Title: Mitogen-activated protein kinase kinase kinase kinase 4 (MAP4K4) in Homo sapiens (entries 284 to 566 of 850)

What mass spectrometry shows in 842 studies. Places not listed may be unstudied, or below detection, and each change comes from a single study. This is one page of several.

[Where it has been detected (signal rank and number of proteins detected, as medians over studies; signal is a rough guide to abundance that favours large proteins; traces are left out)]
ReN-derived astrocytes | #1500 of 2300 (1 study)
U937 cells | #2400 of 6100 (4 studies, 2200 to 2800)
AML cells | #2400 of 6200 (2 studies, 1800 to 3100)
Caki-1 cells | #1800 of 3400 (1 study)
tumor-associated macrophages | #2100 of 4700 (2 studies, 520 to 3700)
temporal artery | #2000 of 4200 (1 study)
medulla oblongata | #1700 of 2900 (1 study)
HSB-2 cells | #1800 of 3300 (1 study)
tumor pericytes | #2300 of 5600 (1 study)
AC16 cells | #2500 of 6500 (2 studies, 2300 to 2800)
AC16 cells (Homo sapiens with Severe acute respiratory syndrome coronavirus 2) | #2100 of 4400 (1 study)
KARPAS-45 cells | #1800 of 3400 (1 study)
organotypic epidermis | #2600 of 6700 (1 study)
H226 cells | #1800 of 3100 (1 study)
esophagus | #2400 of 5900 (2 studies, 2100 to 2800)
HBEC3-KT cells | #2200 of 4600 (1 study)
A431 cells | #2800 of 8000 (2 studies, 2300 to 3300)
internal thoracic artery endothelial cells | #1700 of 3000 (1 study)
293T cells (Homo sapiens with Severe acute respiratory syndrome coronavirus 2) | #2800 of 7600 (1 study)
neutrophils | #1800 of 3100 (2 studies, 1700 to 1800)
ovarian clear cell carcinoma cells | #2500 of 6100 (1 study)
HFE145 cells | #1600 of 2400 (1 study)
SEM cells | #2900 of 8100 (1 study)
OV81.2 cells | #2700 of 7200 (1 study)
293T cells | #2800 of 7600 (1 study)
OE33 cells | #2400 of 5500 (1 study)
glioblastoma cells | #2700 of 6800 (4 studies, 1300 to 4300)
breast tumor | #2400 of 5400 (2 studies, 2100 to 2600)
SIG-M5 cells | #2500 of 5800 (1 study)
monocyte-derived mature dendritic cells | #2000 of 3800 (1 study)
coronary artery smooth muscle cells | #2000 of 3800 (1 study)
NCI-H838 cells | #1800 of 3100 (1 study)
head and neck squamous cell carcinoma tumor | #3100 of 9200 (1 study)
temporal lobe | #2000 of 3800 (1 study)
neuroepithelial stem cells | #1900 of 3200 (1 study)
melanoma | #2800 of 7400 (2 studies, 1200 to 4400)
Calu-3 cells (Homo sapiens with Severe acute respiratory syndrome coronavirus 2) | #2800 of 7400 (3 studies, 1600 to 5200)
PEO1 cells | #2600 of 6300 (1 study)
circulating osteoprogenitor cells | #1800 of 2900 (1 study)
bone marrow mesenchymal stromal cells | #2300 of 4800 (2 studies, 2100 to 2500)
U1 cells (Homo sapiens with Human immunodeficiency virus 1) | #2600 of 6400 (1 study)
HEK293T cells | #2500 of 5700 (30 studies, middle half 2000 to 2900)
synovial membrane | #2800 of 7000 (1 study)
metastatic pancreatic ductal adenocarcinoma tumor | #2800 of 7000 (1 study)
HMC3 cells | #3000 of 8100 (2 studies, 2800 to 3200)
Flp-In T-REx 293 cells | #3000 of 8300 (1 study)
CD4+ T cells | #2900 of 7700 (2 studies, 2700 to 3200)
bone marrow mesenchymal progenitor cells | #2000 of 3500 (1 study)
cultured cancer cells | #3000 of 8300 (1 study)
NB1 cells | #3000 of 8300 (2 studies, 1700 to 4400)
brain | #2400 of 5100 (3 studies, 1800 to 2600)
Huh7 cells (Homo sapiens with SARS coronavirus) | #2700 of 6500 (1 study)
AsPC-1 cells | #2500 of 5300 (2 studies)
Mono-Mac-6 cells | #2600 of 6000 (1 study)
iPS cells | #2200 of 4300 (3 studies, 1200 to 2400)
LS174T cells | #2600 of 6000 (1 study)
LPS141 cells | #3100 of 8200 (1 study)
diffuse intrinsic pontine glioma cells | #1900 of 3300 (1 study)
EA.hy926 cells | #3000 of 7900 (2 studies, 2000 to 4000)
HFFF-TERT fibroblasts (Homo sapiens with human cytomegalovirus) | #2600 of 5800 (1 study)
N/TERT keratinocytes | #2300 of 4700 (1 study)
U2OS cells | #2800 of 6700 (12 studies, middle half 2500 to 3100)
T cells | #2500 of 5400 (1 study)
SK-MEL-147 cells | #3000 of 8000 (1 study)
differentiated neural progenitor cells | #2600 of 5900 (1 study)
sonicate fluid | #1800 of 2700 (1 study)
SK-N-SH cells (Homo sapiens with West Nile virus) | #1900 of 3200 (1 study)
WM239A cells | #2900 of 7200 (1 study)
HPDE cells | #1700 of 2500 (1 study)
myotubes | #2400 of 4800 (1 study)
Huh7 cells | #3000 of 7400 (9 studies, middle half 2200 to 3600)
K562 cells | #2900 of 7000 (16 studies, middle half 2400 to 3500)
IMR-32 cells | #1900 of 3200 (1 study)
BT40 cells | #2400 of 4600 (1 study)
astrocytes (Homo sapiens with Severe acute respiratory syndrome coronavirus 2) | #2600 of 5600 (1 study)
HL-60 cells | #2700 of 5800 (2 studies, 2500 to 2800)
DLD-1 cells | #3300 of 8900 (3 studies, 2000 to 4400)
CD4+ CAR-T cells | #2500 of 5100 (1 study)
THP-1 cells | #2400 of 4800 (11 studies, middle half 1800 to 2900)
NCI-H2030 cells | #2800 of 6500 (2 studies, 2400 to 3300)
Kasumi-1 cells | #2500 of 5000 (2 studies, 2100 to 2900)
gingival fibroblasts (Homo sapiens with Human alphaherpesvirus 1) | #2500 of 5200 (1 study)
pancreatic tumor | #3200 of 8200 (2 studies, 2300 to 4100)
SK-OV-3 cells | #2200 of 3900 (3 studies, 1700 to 3200)
bladder cancer cell lines | #2500 of 4900 (1 study)
SK-MEL-28 cells | #3700 of 11000 (1 study)
LNCaP cells | #2500 of 5100 (4 studies, 1500 to 4200)
Calu-3 cells | #3000 of 7400 (1 study)
A431/CCKBR cells | #2100 of 3500 (1 study)
high-grade glioma | #2400 of 4600 (1 study)
EGI-1 cells | #2700 of 5800 (1 study)
thoracic aorta | #2900 of 6800 (1 study)
SK-N-SH cells (Homo sapiens with Japanese encephalitis virus) | #2000 of 3200 (1 study)
HPB-ALL cells | #2000 of 3200 (1 study)
RPE1 cells | #2600 of 5100 (2 studies, 2500 to 2600)
monocytes | #2200 of 3900 (1 study)
differentiated neurons | #2000 of 3200 (1 study)
BT-20 cells | #3200 of 8100 (1 study)
RC-K8 cells | #3200 of 7800 (1 study)
UPMD2 cells | #2000 of 3200 (1 study)
pluripotent stem cells | #2700 of 5600 (1 study)
PEER cells | #2100 of 3400 (1 study)
entorhinal cortex | #2500 of 4800 (1 study)
P12-ICHIKAWA cells | #2100 of 3300 (1 study)
cardiac fibroblasts | #2100 of 3200 (2 studies, 1600 to 2500)
breast | #3000 of 6600 (2 studies, 2800 to 3100)
parietal cortex | #2200 of 3700 (1 study)
UM-UC-3 cells | #2600 of 5200 (1 study)
ES-2 cells | #2500 of 4800 (1 study)
T47D cells | #3000 of 6900 (1 study)
cerebellum | #2300 of 3900 (1 study)
germinal vesicle oocytes | #2800 of 6000 (1 study)
A549 cells (Homo sapiens with Influenza A virus) | #3100 of 7100 (4 studies, 1900 to 4400)
colon | #2700 of 5600 (2 studies, 810 to 4700)
epithelial cells | #2000 of 2900 (1 study)
perirhinal cortex | #2600 of 4900 (1 study)
microglia | #3100 of 7200 (1 study)
dental pulp stem cells | #2400 of 4400 (1 study)
NCI-H1975 cells | #2700 of 5500 (2 studies, 2000 to 3500)
ACHN cells | #2200 of 3400 (1 study)
EOL-1 cells | #2800 of 5900 (1 study)
pancreatic islets | #2500 of 4700 (1 study)
N/TERT-1 keratinocytes | #3100 of 6900 (1 study)
monocyte-derived macrophages | #2800 of 5800 (4 studies, 2400 to 3800)
hepatic progenitor cells | #2100 of 3400 (1 study)
2-cell embryo | #2900 of 6100 (1 study)
fibroblasts (Homo sapiens with Human betaherpesvirus 5) | #3100 of 6900 (1 study)
astrocytes (Homo sapiens with Human immunodeficiency virus 1 with Severe acute respiratory syndrome coronavirus 2) | #2800 of 5600 (1 study)
UPMM3 cells | #2100 of 3200 (1 study)
Tig120 fibroblasts | #2200 of 3500 (1 study)
MM.1S cells | #3200 of 7100 (2 studies, 2900 to 3400)
PLB-985 cells | #2900 of 5900 (1 study)
HaCaT cells (Homo sapiens with Human alphaherpesvirus 1) | #2900 of 5800 (1 study)
HPNE cells | #2700 of 4900 (1 study)
BeWo b30 cells | #2400 of 4000 (1 study)
RH36 cells | #2500 of 4300 (1 study)
A1847 cells | #2500 of 4400 (1 study)
SK-N-SH cells | #2200 of 3300 (1 study)
CuFi-5 cells | #2300 of 3700 (1 study)
HCCLM3 cells | #3000 of 5800 (1 study)
MM6 cells | #3000 of 5900 (1 study)
A375R cells | #2900 of 5600 (1 study)
Capan-2 cells | #2800 of 4900 (1 study)
bronchoalveolar lavage fluid | #2700 of 4600 (1 study)
SW1463 cells | #3700 of 8600 (1 study)
iPSC-derived cardiomyocyte differentiation culture | #2600 of 4400 (1 study)
hepatocyte-like cells | #2300 of 3300 (1 study)
1BR3-hTERT cells | #3400 of 7400 (1 study)
A549-ACE2 cells | #3000 of 5700 (3 studies, 2900 to 3500)
HEK293A cells | #2600 of 4400 (1 study)
CCRF-CEM cells | #2400 of 3600 (1 study)
MFM223 and MDA-MB-231 cells | #3400 of 6900 (1 study)
lung | #3800 of 8800 (3 studies, 3100 to 4600)
A549-ACE2 cells (Homo sapiens with Severe acute respiratory syndrome coronavirus 2) | #3000 of 5700 (3 studies, 2700 to 3400)
Burkitt lymphoma tumor | #2800 of 4900 (1 study)
intermediate monocytes | #2600 of 4100 (1 study)
monocyte-derived mature dendritic cells (Homo sapiens with Human alphaherpesvirus 2) | #2500 of 3800 (1 study)
heart | #2700 of 4400 (3 studies, 1300 to 2900)
A549-hACE2 cells (Homo sapiens with Severe acute respiratory syndrome coronavirus 2) | #3400 of 6700 (1 study)
A549 cells (Homo sapiens with Human adenovirus C serotype 5) | #3100 of 5600 (1 study)
gastric cancer cell lines | #3600 of 7500 (1 study)
colon cancer cells | #3200 of 6100 (1 study)
hepatocytes | #3000 of 5200 (1 study)
pancreatic neuroendocrine neoplasm | #3400 of 7000 (1 study)
OKF6/TERT1 cells | #2700 of 4100 (1 study)
MEL202 R625G-DEG cells | #3700 of 7900 (1 study)
SUM159PT cells | #3400 of 6800 (2 studies, 2800 to 4000)
CD34+ hematopoietic stem/progenitor cells | #3500 of 7000 (1 study)
Huh7 cells (Homo sapiens with MERS coronavirus) | #3500 of 6900 (1 study)
A549 cells | #3600 of 7200 (17 studies, middle half 2700 to 4100)
A549-hACE2 cells | #3400 of 6700 (1 study)
Panc-1 cells | #3400 of 6600 (5 studies, 140 to 4600)
HFFF-TERT fibroblasts (Homo sapiens with Human betaherpesvirus 5) | #3500 of 7000 (2 studies, 3400 to 3700)
MIA PaCa-2 cells | #3200 of 5700 (6 studies, 2700 to 4600)
ovarian carcinoma | #2800 of 4400 (1 study)
myocardium | #3300 of 6000 (1 study)
PL-21 cells | #3200 of 5700 (1 study)
substantia nigra | #3100 of 5200 (1 study)
OECM-1 cells | #3500 of 6700 (1 study)
IGROV1 cells | #3100 of 5200 (1 study)
MCF-7 cells | #3700 of 7200 (13 studies, middle half 3100 to 4700)
brainstem | #2700 of 4000 (1 study)
Huh7 xenograft tumor (Homo sapiens with Mus musculus) | #2900 of 4400 (1 study)
OV231 cells | #3700 of 7200 (1 study)
ovarian tumor | #3700 of 7300 (3 studies, 3300 to 5100)
liver spheroids | #3400 of 5900 (1 study)
A549 cells (Homo sapiens with Simian adenovirus Y25 with Severe acute respiratory syndrome coronavirus 2) | #3500 of 6400 (1 study)
pancreas | #3500 of 6400 (2 studies, 3300 to 3600)
stem cell-derived islets | #3000 of 4700 (1 study)
blood platelets | #2800 of 4100 (1 study)
A2780 cells | #3800 of 7600 (2 studies, 3200 to 4500)
KYSE-270 cells | #4000 of 8300 (1 study)
choroid plexus organoids | #3500 of 6300 (1 study)
sperm | #3600 of 6800 (2 studies, 3000 to 4300)
tonsil | #3100 of 5000 (1 study)
right atrium | #3200 of 5200 (1 study)
QBI-293 cells | #3700 of 7000 (1 study)
T-REx-293 cells | #3800 of 7100 (2 studies, 2700 to 4800)
A549-ACE2 cells (Homo sapiens with Severe acute respiratory syndrome-related coronavirus) | #3400 of 5700 (1 study)
LM3 cells | #3300 of 5300 (1 study)
Panc 10.05 cells | #3300 of 5500 (1 study)
tumor | #3600 of 6200 (1 study)
BLM cells | #4000 of 7700 (1 study)
H4 cells | #3300 of 5100 (1 study)
MDA-MB-468 cells | #4800 of 11000 (1 study)
cervical squamous cell carcinoma cells | #3700 of 6300 (1 study)
NCI-H1568 cells | #4000 of 7200 (1 study)
HEL cells | #3500 of 5500 (1 study)
HCT-15 cells | #3500 of 5400 (1 study)
SK-MEL-2 cells | #4200 of 8000 (1 study)
NCI-H660 cells | #4600 of 9500 (1 study)
primary hepatocytes | #3500 of 5400 (2 studies, 3400 to 3600)
H1299 cells | #4100 of 7300 (3 studies, 1600 to 4200)
22Rv1 cells | #3500 of 5200 (3 studies, 2900 to 3700)
ME-1 cells | #3700 of 5800 (1 study)
lung tumor | #3700 of 5800 (2 studies, 3200 to 4200)
Flp-In 293 cells | #4300 of 7700 (1 study)
bone marrow plasma cells | #3800 of 5900 (1 study)
glioma stem cells | #4100 of 7000 (3 studies, 1800 to 4500)
aortic smooth muscle cells | #3600 of 5300 (1 study)
HUVEC-CS cells | #3800 of 5900 (1 study)
KM12L4a cells | #3800 of 5600 (1 study)
left atrium | #3600 of 5300 (1 study)
ML-2 cells | #3900 of 5800 (1 study)
granulosa cells | #3800 of 5700 (1 study)
patient-derived tumoroids | #4100 of 6600 (1 study)
lung adenocarcinoma cells | #4300 of 7100 (2 studies, 2700 to 6000)
skin organoid epidermis | #4300 of 7100 (1 study)
NCI-H929 cells | #4800 of 8500 (1 study)
KM12 cells | #4300 of 6700 (1 study)
SW1990 cells | #4400 of 7000 (1 study)
telencephalic organoids | #4100 of 5900 (1 study)
KM12SM cells | #4600 of 6700 (1 study)
LS1034 cells | #5000 of 7900 (1 study)
HEK293 Flp-In cells | #5200 of 8400 (1 study)
leukemic stem/progenitor cells | #5200 of 7800 (1 study)
mobilized peripheral blood CD34+ cells | #5600 of 8300 (1 study)
colorectal tumor | #6400 of 10000 (1 study)

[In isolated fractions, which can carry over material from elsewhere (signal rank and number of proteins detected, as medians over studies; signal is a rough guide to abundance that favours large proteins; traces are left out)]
HEK293T cells, extracellular vesicles | #120 of 2100 (3 studies, 110 to 140)
LAPC-4 cells, extracellular vesicles | #220 of 5600 (1 study)
AGS cells, extracellular vesicles (Homo sapiens with Helicobacter pylori) | #120 of 1600 (1 study)
AGS cells, extracellular vesicles | #110 of 1400 (1 study)
PC-3 cells, extracellular vesicles | #100 of 1000 (1 study)
A3.01 cells, extracellular vesicles | #89 of 770 (1 study)
MT-2 cells, extracellular vesicles (Homo sapiens with human T-lymphotropic virus 1) | #80 of 570 (1 study)
MOLM-14 cells, extracellular vesicles | #190 of 2800 (1 study)
iPSC-derived astrocytes, extracellular vesicles | #200 of 2700 (1 study)
Jurkat cells, extracellular vesicles | #320 of 3100 (2 studies, 240 to 400)
MIHA cells, extracellular vesicles | #240 of 1800 (1 study)
cardiac progenitor cells, extracellular vesicles | #220 of 1300 (1 study)
MCF10A cells, extracellular vesicles | #200 of 1000 (1 study)
trophectoderm stem cells, extracellular vesicles | #300 of 2300 (1 study)
glioma cells, extracellular vesicles | #210 of 980 (1 study)
fetal cortex cerebroids, insoluble extracellular matrix fraction | #330 of 2500 (1 study)
fetal cortex cerebroids, soluble ECM fraction | #370 of 2800 (1 study)
engineered vascular tissue, ECM-enriched extract (guanidine) | #630 of 7800 (1 study)
iPSC-derived cortical neurons, insoluble fraction | #430 of 3200 (1 study)
MDA-MB-231 cells, extracellular vesicles | #320 of 1800 (1 study)
OMM2.5 cells, extracellular vesicles | #330 of 1600 (1 study)
spinal cord, synaptoneurosomes | #750 of 5500 (1 study)
SUP-B15 cells, cell surface | #490 of 2300 (1 study)
C91/PL cells, virions (Homo sapiens with Human T-lymphotropic virus 1) | #480 of 2100 (1 study)
pancreatic stellate cells, cell surface | #490 of 1800 (1 study)
Expi293F cells, extracellular vesicles | #670 of 2900 (1 study)
HEK293F cells, cytoplasm | #1100 of 5700 (1 study)
glioblastoma cells, mitochondria-associated membranes | #1300 of 7500 (1 study)
pancreatic ductal adenocarcinoma cells, secretome | #830 of 3100 (1 study)
Huh7 cells, cytoplasm | #1100 of 5700 (1 study)
fetal cortex cerebroids, cellular CHAPS-soluble fraction | #780 of 2700 (1 study)
engineered vascular tissue, soluble extract | #1400 of 8100 (1 study)
A549 cells, early endosomes (Homo sapiens with Influenza A virus) | #1400 of 7400 (1 study)
cerebral cortex, microvessels | #1300 of 6100 (1 study)
H1299 cells, nuclear inclusions | #970 of 3300 (1 study)
neuroblastoma xenograft, plasma membrane | #1100 of 4400 (1 study)
rhabdomyosarcoma cells, membranes | #1200 of 4500 (1 study)
angular gyrus, sarkosyl-insoluble fraction | #1500 of 7500 (1 study)
fibroblasts, organelles (Homo sapiens with Murine respirovirus) | #1500 of 6700 (1 study)
iPSC-derived cardiac fibroblast matrix, decellularized extracellular matrix | #1400 of 5700 (1 study)
HEK293 cells, mitochondria | #1300 of 4200 (1 study)
HEK293F cells, nucleus | #1400 of 5100 (1 study)
SH-SY5Y cells, plasma membrane | #1400 of 4600 (1 study)
fibroblasts, organelles | #1600 of 6700 (1 study)
A549 cells, late endosomes (Homo sapiens with Influenza A virus) | #1900 of 7200 (1 study)